Title: SPoCk Secretory pathway calcium atpase, isoform G, Drosophila melanogaster [M9PG15]

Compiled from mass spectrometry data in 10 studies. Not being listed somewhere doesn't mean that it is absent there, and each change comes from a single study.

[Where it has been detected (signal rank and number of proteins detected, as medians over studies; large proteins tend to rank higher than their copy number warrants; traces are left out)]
  head; no. 1300 of 5300 (3 studies, 1100 to 1500)
  larva; no. 1400 of 5000 (1 study)
  male accessory gland; no. 790 of 1500 (1 study)
  S2R+ cells; no. 1500 of 4200 (1 study)
  prepupa; no. 2500 of 6900 (1 study)
  testis; no. 3600 of 5700 (1 study)

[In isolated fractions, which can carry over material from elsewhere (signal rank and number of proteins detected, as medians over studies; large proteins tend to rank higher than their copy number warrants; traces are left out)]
  S2 cells, lipid droplets; no. 770 of 4100 (1 study)

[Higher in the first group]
  midguts of w1118 Drosophila melanogaster animals; 0 h RPF vs -4 h RPF: 1.6x (n=4)
  Drosophila S2R+ cells; Fl(2)d knockdown vs lacZ control knockdown: 1.5x (n=4)

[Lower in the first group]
  dissected guts of adult female Drosophila melanogaster; P. entomophila infection (16 h) vs uninfected: 1.5x (n=5)